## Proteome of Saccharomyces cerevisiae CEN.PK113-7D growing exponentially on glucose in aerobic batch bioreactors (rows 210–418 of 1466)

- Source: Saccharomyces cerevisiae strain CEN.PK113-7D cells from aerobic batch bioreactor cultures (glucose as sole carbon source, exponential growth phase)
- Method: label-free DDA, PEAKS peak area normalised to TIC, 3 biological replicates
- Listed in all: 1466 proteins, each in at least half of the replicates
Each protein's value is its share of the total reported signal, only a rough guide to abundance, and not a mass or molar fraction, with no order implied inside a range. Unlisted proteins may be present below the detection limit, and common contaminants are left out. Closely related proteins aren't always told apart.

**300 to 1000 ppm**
gene name	accession	description
ABP1	P15891	Actin-binding protein
ADH2	P00331	Alcohol dehydrogenase 2
ADH6	Q04894	NADP-dependent alcohol dehydrogenase 6
ALD4	P46367	Potassium-activated aldehyde dehydrogenase, mitochondrial
APE3	P37302	Aminopeptidase Y
APT1	P49435	Adenine phosphoribosyltransferase 1
ARC1	P46672	tRNA-aminoacylation cofactor ARC1
ARG1	P22768	Argininosuccinate synthase
ARG4	P04076	Argininosuccinate lyase
ARG5,6	Q01217	Protein ARG5,6, mitochondrial
ARG7	Q04728	Arginine biosynthesis bifunctional protein ArgJ, mitochondrial
ARG8	P18544	Acetylornithine aminotransferase, mitochondrial
ARO1	P08566	Pentafunctional AROM polypeptide
ARO2	P28777	Chorismate synthase ARO2
ATP16	Q12165	ATP synthase subunit delta, mitochondrial
ATP7	P30902	ATP synthase subunit d, mitochondrial
BAT1	P38891	Branched-chain-amino-acid aminotransferase, mitochondrial
CLC1	P17891	Clathrin light chain
CPR3	P25719	Peptidyl-prolyl cis-trans isomerase C, mitochondrial
CYC1	P00044	Cytochrome c isoform 1
DAK1	P54838	Dihydroxyacetone kinase 1
DBP2	P24783	ATP-dependent RNA helicase DBP2
DED1	P06634	ATP-dependent RNA helicase DED1
DPM1	P14020	Dolichol-phosphate mannosyltransferase
EDE1	P34216	EH domain-containing and endocytosis protein 1
ERG10	P41338	Acetyl-CoA acetyltransferase
ERG13	P54839	Hydroxymethylglutaryl-CoA synthase
ERG20	P08524	Farnesyl pyrophosphate synthase
FPR3	P38911	Peptidyl-prolyl cis-trans isomerase
FRS1	P15624	Phenylalanine--tRNA ligase beta subunit
GCV2	P49095	Glycine dehydrogenase (decarboxylating), mitochondrial
GET3	Q12154	ATPase GET3
GLN4	P13188	Glutamine--tRNA ligase
GLT1	Q12680	Glutamate synthase [NADH]
GSP1	P32835	GTP-binding nuclear protein GSP1/CNR1
GUK1	P15454	Guanylate kinase
GUS1	P46655	Glutamate--tRNA ligase, cytoplasmic
HCR1	Q05775	Eukaryotic translation initiation factor 3 subunit J
HIS7	P33734	Imidazole glycerol phosphate synthase hisHF
HOM3	P10869	Aspartokinase
HOM6	P31116	Homoserine dehydrogenase
HSP12	P22943	12 kDa heat shock protein
HSP26	P15992	Heat shock protein 26
HSP31	Q04432	Glutathione-independent glyoxalase HSP31
HTA2	P04912	Histone H2A.2
HXK1	P04806	Hexokinase-1
IDH1	P28834	Isocitrate dehydrogenase [NAD] subunit 1, mitochondrial
IDH2	P28241	Isocitrate dehydrogenase [NAD] subunit 2, mitochondrial
IDI1	P15496	Isopentenyl-diphosphate delta-isomerase
ILS1	P09436	Isoleucine--tRNA ligase, cytoplasmic
ILV6	P25605	Acetolactate synthase small subunit, mitochondrial
IMD3	P50095	Inosine-5'-monophosphate dehydrogenase 3
KAP123	P40069	Importin subunit beta-4
LAT1	P12695	Dihydrolipoyllysine-residue acetyltransferase component of pyruvate dehydrogenase complex, mitochondrial
LSC1	P53598	Succinate--CoA ligase [ADP-forming] subunit alpha, mitochondrial
LYS1	P38998	Saccharopine dehydrogenase [NAD(+), L-lysine-forming]
LYS2	P07702	L-2-aminoadipate reductase
MAM33	P40513	Mitochondrial acidic protein MAM33
MBF1	O14467	Multiprotein-bridging factor 1
MNP1	P53163	Large ribosomal subunit protein bL12m
MVD1	P32377	Diphosphomevalonate decarboxylase
NEW1	Q08972	[NU+] prion formation protein 1
NHP2	P32495	H/ACA ribonucleoprotein complex subunit NHP2
NHP6A	P11632	Non-histone chromosomal protein 6A
NIP1	P32497	Eukaryotic translation initiation factor 3 subunit C
NOP1	P15646	rRNA 2'-O-methyltransferase fibrillarin
NPL3	Q01560	Serine/arginine (SR)-type shuttling mRNA binding protein NPL3
NUM1	Q00402	Nuclear migration protein NUM1
NUP2	P32499	Nucleoporin NUP2
OLA1	P38219	Obg-like ATPase 1
OM45	P16547	Mitochondrial outer membrane protein OM45
PET10	P36139	Protein PET10
PET9	P18239	ADP,ATP carrier protein 2
PHO88	P38264	SRP-independent targeting protein 3
PIL1	P53252	Sphingolipid long chain base-responsive protein PIL1
PMI40	P29952	Mannose-6-phosphate isomerase
PNP1	Q05788	Purine nucleoside phosphorylase
PRE9	P23638	Proteasome subunit alpha type-3
PST2	Q12335	Protoplast secreted protein 2
PUB1	P32588	Nuclear and cytoplasmic polyadenylated RNA-binding protein PUB1
PYC1	P11154	Pyruvate carboxylase 1
RAD23	P32628	UV excision repair protein RAD23
RDL1	Q12305	Thiosulfate:glutathione sulfurtransferase
RIB3	Q99258	3,4-dihydroxy-2-butanone 4-phosphate synthase
RPC40	P07703	DNA-directed RNA polymerases I and III subunit RPAC1
RPG1	P38249	Eukaryotic translation initiation factor 3 subunit A
RPL18A	P0CX49	Large ribosomal subunit protein eL18A
RPL26A	P05743	Large ribosomal subunit protein uL24A
RPL30	P14120	Large ribosomal subunit protein eL30
RPL34A	P87262	Large ribosomal subunit protein eL34A
RPL37B	P51402	Large ribosomal subunit protein eL37B
RPL4A	P10664	Large ribosomal subunit protein uL4A
RPL6A	Q02326	Large ribosomal subunit protein eL6A
RPN1	P38764	26S proteasome regulatory subunit RPN1
RPN7	Q06103	26S proteasome regulatory subunit RPN7
RPP1A	P05318	Large ribosomal subunit protein P1A
RPS11B	P0CX48	Small ribosomal subunit protein uS17B
RPS15	Q01855	Small ribosomal subunit protein uS19
RPS19A	P07280	Small ribosomal subunit protein eS19A
RPS20	P38701	Small ribosomal subunit protein uS10
RPS22A	P0C0W1	Small ribosomal subunit protein uS8A
RPS31	P05759	Ubiquitin-ribosomal protein eS31 fusion protein
RPS7A	P26786	Small ribosomal subunit protein eS7A
RPS7B	P48164	Small ribosomal subunit protein eS7B
RTN1	Q04947	Reticulon-like protein 1
SAC6	P32599	Fimbrin
SEC14	P24280	SEC14 cytosolic factor
SEC31	P38968	Protein transport protein SEC31
SER1	P33330	Phosphoserine aminotransferase
SER3	P40054	D-3-phosphoglycerate dehydrogenase 1
SER33	P40510	D-3-phosphoglycerate dehydrogenase 2
SHP1	P34223	UBX domain-containing protein 1
SMT3	Q12306	Ubiquitin-like protein SMT3
SUB2	Q07478	ATP-dependent RNA helicase SUB2
SUI1	P32911	Eukaryotic translation initiation factor eIF-1
TEF4	P36008	Elongation factor 1-gamma 2
THR4	P16120	Threonine synthase
THS1	P04801	Threonine--tRNA ligase, cytoplasmic
TIF34	P40217	Eukaryotic translation initiation factor 3 subunit I
TIF5	P38431	Eukaryotic translation initiation factor 5
TIM9	O74700	Mitochondrial import inner membrane translocase subunit TIM9
TOM70	P07213	Mitochondrial import receptor subunit TOM70
TUB2	P02557	Tubulin beta chain
TUF1	P02992	Elongation factor Tu, mitochondrial
UBP6	P43593	Ubiquitin carboxyl-terminal hydrolase 6
URA7	P28274	CTP synthase 1
WWM1	P43582	WW domain-containing protein WWM1
YHR020W	P38708	Putative proline--tRNA ligase YHR020W
YMR315W	Q04869	Uncharacterized protein YMR315W
YNL247W	P53852	Cysteine--tRNA ligase
YRA1	Q12159	RNA annealing protein YRA1
ZWF1	P11412	Glucose-6-phosphate 1-dehydrogenase

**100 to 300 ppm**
gene	protein id	protein name
ABF2	Q02486	ARS-binding factor 2, mitochondrial
ACP1	P32463	Acyl carrier protein, mitochondrial
ADH3	P07246	Alcohol dehydrogenase 3, mitochondrial
ASN2	P49090	Asparagine synthetase [glutamine-hydrolyzing] 2
ATP3	P38077	ATP synthase subunit gamma, mitochondrial
ATP5	P09457	ATP synthase subunit 5, mitochondrial
CCT2	P39076	T-complex protein 1 subunit beta
CCT5	P40413	T-complex protein 1 subunit epsilon
CDC37	P06101	Hsp90 co-chaperone Cdc37
CIC1	P38779	Proteasome-interacting protein CIC1
CLU1	Q03690	Clustered mitochondria protein 1
CMD1	P06787	Calmodulin
COX12	Q01519	Cytochrome c oxidase subunit 12, mitochondrial
COX6	P00427	Cytochrome c oxidase subunit 6, mitochondrial
CPA1	P07258	Carbamoyl phosphate synthase arginine-specific small chain
CPS1	P27614	Carboxypeptidase S
CRN1	Q06440	Coronin-like protein
CYT1	P07143	Cytochrome c1, heme protein, mitochondrial
DPS1	P04802	Aspartate--tRNA ligase, cytoplasmic
ENO1	P00924	Enolase 1
FAA1	P30624	Long-chain-fatty-acid--CoA ligase 1
FES1	P38260	Hsp70 nucleotide exchange factor FES1
FOL2	P51601	GTP cyclohydrolase 1
FSH1	P38777	Family of serine hydrolases 1
GAS1	P22146	1,3-beta-glucanosyltransferase GAS1
GCS1	P35197	ADP-ribosylation factor GTPase-activating protein GCS1
GRX2	P17695	Glutaredoxin-2
GSH2	Q08220	Glutathione synthetase GSH2
GVP36	P40531	Protein GVP36
HSP82	P02829	ATP-dependent molecular chaperone HSP82
IDP1	P21954	Isocitrate dehydrogenase [NADP], mitochondrial
ILV1	P00927	Threonine dehydratase, mitochondrial
LHP1	P33399	La protein homolog
MCR1	P36060	NADH-cytochrome b5 reductase 2
MDH3	P32419	Malate dehydrogenase, peroxisomal
MIR1	P23641	Mitochondrial phosphate carrier protein
NAP1	P25293	Nucleosome assembly protein
NET1	P47035	Nucleolar protein NET1
NOP56	Q12460	Nucleolar protein 56
PAN1	P32521	Actin cytoskeleton-regulatory complex protein PAN1
PDR5	P33302	Pleiotropic ABC efflux transporter of multiple drugs
PEP4	P07267	Saccharopepsin
PRS5	Q12265	Ribose-phosphate pyrophosphokinase 5
RBL2	P48606	Tubulin-specific chaperone A
RDL2	Q08742	Thiosulfate sulfurtransferase RDL2, mitochondrial
REB1	P21538	DNA-binding protein REB1
RKI1	Q12189	Ribose-5-phosphate isomerase
RNR4	P49723	Ribonucleoside-diphosphate reductase small chain 2
RPA135	P22138	DNA-directed RNA polymerase I subunit RPA135
RPA190	P10964	DNA-directed RNA polymerase I subunit RPA190
RPC37	P36121	DNA-directed RNA polymerase III subunit RPC5
RPL17A	P05740	Large ribosomal subunit protein uL22A
RPL43A	P0CX25	Large ribosomal subunit protein eL43A
RPL6B	P05739	Large ribosomal subunit protein eL6B
RPN2	P32565	26S proteasome regulatory subunit RPN2
RPN3	P40016	26S proteasome regulatory subunit RPN3
RPO26	P20435	DNA-directed RNA polymerases I, II, and III subunit RPABC2
RPS23A	P0CX29	Small ribosomal subunit protein uS12A
RPT2	P40327	26S proteasome regulatory subunit 4 homolog
RPT5	P33297	26S proteasome regulatory subunit 6A
RRB1	Q04225	Ribosome assembly protein RRB1
SCD6	P45978	Protein SCD6
SEC23	P15303	Protein transport protein SEC23
SSO2	P39926	Protein SSO2
SUI2	P20459	Eukaryotic translation initiation factor 2 subunit alpha
SUP35	P05453	Eukaryotic peptide chain release factor GTP-binding subunit
SVF1	Q05515	Ceramide-binding protein SVF1
TPM1	P17536	Tropomyosin-1
TRR1	P29509	Thioredoxin reductase 1
TRX1	P22217	Thioredoxin-1
UBA1	P22515	Ubiquitin-activating enzyme E1 1
VPS1	P21576	Vacuolar protein sorting-associated protein 1
WRS1	Q12109	Tryptophan--tRNA ligase, cytoplasmic
YCP4	P25349	Flavoprotein-like protein YCP4
YDR341C	Q05506	Arginine--tRNA ligase, cytoplasmic
YGR054W	P53235	Eukaryotic translation initiation factor 2A
ZUO1	P32527	Zuotin